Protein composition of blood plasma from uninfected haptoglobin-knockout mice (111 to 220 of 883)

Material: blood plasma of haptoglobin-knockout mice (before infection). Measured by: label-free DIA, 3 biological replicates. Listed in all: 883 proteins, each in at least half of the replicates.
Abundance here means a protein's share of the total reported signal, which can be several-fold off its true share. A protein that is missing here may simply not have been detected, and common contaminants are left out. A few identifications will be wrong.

| rank | symbol | accession | share (%) | detected in |
| --- | --- | --- | --- | --- |
| 111 | Ppbp | Q9EQI5 | 0.044 | 3/3 |
| 112 | Adipoq | Q60994 | 0.043 | 3/3 |
| 113 | C7 | D3YXF5 | 0.041 | 3/3 |
| 114 | F13b | Q07968 | 0.04 | 3/3 |
| 115 | Apon | G3X9D6 | 0.04 | 3/3 |
| 116 | Col1a1 | P11087 | 0.039 | 3/3 |
| 117 | Lcat | P16301 | 0.037 | 3/3 |
| 118 | H2bc21/H2bc26/H2bu2 | Q64524 | 0.037 | 3/3 |
| 119 | C1s1 | Q8CG14 | 0.037 | 3/3 |
| 120 | Hgfac | Q9R098 | 0.036 | 3/3 |
| 121 | P01878 | P01878 | 0.035 | 3/3 |
| 122 | Igkv5-39 | A0A075B5M7 | 0.035 | 3/3 |
| 123 | Lrg1 | Q91XL1 | 0.035 | 3/3 |
| 124 | Iglv1 | P01723 | 0.034 | 2/3 |
| 125 | Apod | P51910 | 0.033 | 3/3 |
| 126 | Igkv6-15 | A0A140T8M5 | 0.032 | 3/3 |
| 127 | Cfhr4 | E9Q8B5 | 0.032 | 3/3 |
| 128 | Saa4 | P31532 | 0.031 | 3/3 |
| 129 | Masp1 | P98064 | 0.03 | 3/3 |
| 130 | C1qa | P98086 | 0.029 | 3/3 |
| 131 | Serpinf1 | P97298 | 0.029 | 3/3 |
| 132 | Fcn1 | O70165 | 0.029 | 3/3 |
| 133 | P01647 | P01647 | 0.029 | 3/3 |
| 134 | Pltp | P55065 | 0.026 | 3/3 |
| 135 | Fbln1 | Q08879 | 0.025 | 3/3 |
| 136 | H4c1 | P62806 | 0.025 | 3/3 |
| 137 | Ighv7-1 | A0A075B5S2 | 0.024 | 3/3 |
| 138 | Igfals | P70389 | 0.024 | 3/3 |
| 139 | C1ra | Q8CG16 | 0.024 | 3/3 |
| 140 | Pi16 | Q9ET66 | 0.023 | 3/3 |
| 141 | Mup3 | P04939 | 0.023 | 3/3 |
| 142 | Ighv1-82 | A0A0B4J1J7 | 0.022 | 2/3 |
| 143 | Masp2 | Q91WP0 | 0.022 | 3/3 |
| 144 | Cd5l | Q9QWK4 | 0.021 | 3/3 |
| 145 | Mmp2 | P33434 | 0.021 | 3/3 |
| 146 | Krt19 | P19001 | 0.021 | 3/3 |
| 147 | H2ac4/H2ac6/H2ac7/… | C0HKE1 | 0.021 | 3/3 |
| 148 | Spp2 | Q8K1I3 | 0.02 | 3/3 |
| 149 | Pf4 | Q9Z126 | 0.02 | 3/3 |
| 150 | C6 | E9Q6D8 | 0.019 | 3/3 |
| 151 | Col1a2 | Q01149 | 0.018 | 3/3 |
| 152 | C1qc | Q02105 | 0.018 | 3/3 |
| 153 | Col3a1 | P08121 | 0.018 | 3/3 |
| 154 | Blvrb | Q923D2 | 0.017 | 3/3 |
| 155 | Crp | P14847 | 0.017 | 3/3 |
| 156 | Ighv14-1 | A0A075B5R4 | 0.017 | 3/3 |
| 157 | Tcn2 | O88968 | 0.017 | 3/3 |
| 158 | Ighv14-2 | A0A075B5R7 | 0.016 | 3/3 |
| 159 | Igkv5-48 | P01642 | 0.016 | 3/3 |
| 160 | F5 | O88783 | 0.015 | 3/3 |
| 161 | Cst6 | Q9D1B1 | 0.015 | 3/3 |
| 162 | Ctsb | P10605 | 0.015 | 3/3 |
| 163 | AI182371 | A2AS37 | 0.014 | 3/3 |
| 164 | Ighv4-1 | A0A075B5R5 | 0.014 | 3/3 |
| 165 | Ca1 | P13634 | 0.014 | 3/3 |
| 166 | Jchain | P01592 | 0.014 | 3/3 |
| 167 | Saa1 | P05366 | 0.014 | 3/3 |
| 168 | Igkv1-135 | A0A0B4J1H7 | 0.014 | 3/3 |
| 169 | Ppia | P17742 | 0.014 | 3/3 |
| 170 | Postn | Q62009 | 0.014 | 3/3 |
| 171 | P18528 | P18528 | 0.013 | 3/3 |
| 172 | Igkv6-23 | A0A140T8N5 | 0.013 | 3/3 |
| 173 | Ighv9-4 | A0A075B5S9 | 0.013 | 3/3 |
| 174 | Eef1a1 | P10126 | 0.013 | 3/3 |
| 175 | Csf1r | P09581 | 0.012 | 3/3 |
| 176 | Clec11a | O88200 | 0.012 | 3/3 |
| 177 | Ighv6-3 | A0A075B5T2 | 0.012 | 3/3 |
| 178 | Krt8 | P11679 | 0.012 | 3/3 |
| 179 | Proc | P33587 | 0.012 | 3/3 |
| 180 | Ces1b | D3Z5G7 | 0.012 | 3/3 |
| 181 | Ighv1-55 | A0A075B5W6 | 0.012 | 3/3 |
| 182 | Selenop | P70274 | 0.011 | 3/3 |
| 183 | Cpq | Q9WVJ3 | 0.011 | 3/3 |
| 184 | Ldha | P06151 | 0.011 | 3/3 |
| 185 | Igkv4-58 | A0A075B5M3 | 0.011 | 3/3 |
| 186 | Thbs4 | Q9Z1T2 | 0.011 | 3/3 |
| 187 | Ighv5-17 | A0A075B5R1 | 0.011 | 3/3 |
| 188 | Mug2 | P28666 | 0.011 | 3/3 |
| 189 | Pros1 | Q08761 | 0.01 | 3/3 |
| 190 | Serpina7 | P61939 | 0.01 | 3/3 |
| 191 | Sod1 | P08228 | 0.01 | 3/3 |
| 192 | Mup20 | Q5FW60 | 0.01 | 3/3 |
| 193 | Igkv8-30 | A0A140T8M3 | 0.01 | 3/3 |
| 194 | Thbs1 | P35441 | 0.01 | 3/3 |
| 195 | Gpx1 | P11352 | 0.0098 | 3/3 |
| 196 | Igkv12-44 | A0A140T8M2 | 0.0097 | 3/3 |
| 197 | Ighv10-1 | A0A0B4J1J6 | 0.0094 | 3/3 |
| 198 | Efemp1 | Q8BPB5 | 0.0094 | 3/3 |
| 199 | Habp2 | Q8K0D2 | 0.0093 | 3/3 |
| 200 | Igf1 | P05017 | 0.0092 | 3/3 |
| 201 | Ace | P09470 | 0.0091 | 3/3 |
| 202 | Pkm | P52480 | 0.0091 | 3/3 |
| 203 | Mup10 | A2BIN1 | 0.009 | 3/3 |
| 204 | C2 | P21180 | 0.0085 | 3/3 |
| 205 | Clec3b | P43025 | 0.0085 | 3/3 |
| 206 | Mst1 | P26928 | 0.0082 | 3/3 |
| 207 | Ighv7-3 | A0A075B5R2 | 0.0082 | 3/3 |
| 208 | Tfrc | Q62351 | 0.0081 | 3/3 |
| 209 | Gapdhrt2 | A0A1D5RLD8 | 0.0079 | 3/3 |
| 210 | Pla2g7 | Q60963 | 0.0076 | 3/3 |
| 211 | Gapdhs | Q64467 | 0.0075 | 3/3 |
| 212 | P03976 | P03976 | 0.0075 | 3/3 |
| 213 | Igfbp3 | P47878 | 0.0072 | 3/3 |
| 214 | Ctse | P70269 | 0.007 | 3/3 |
| 215 | Apcs | P12246 | 0.007 | 3/3 |
| 216 | Cfhr1 | Q61406 | 0.007 | 3/3 |
| 217 | Lrrc15 | Q80X72 | 0.0069 | 2/3 |
| 218 | F9 | P16294 | 0.0069 | 3/3 |
| 219 | P01630 | P01630 | 0.0068 | 3/3 |
| 220 | Ighg2c | F6TQW2 | 0.0067 | 3/3 |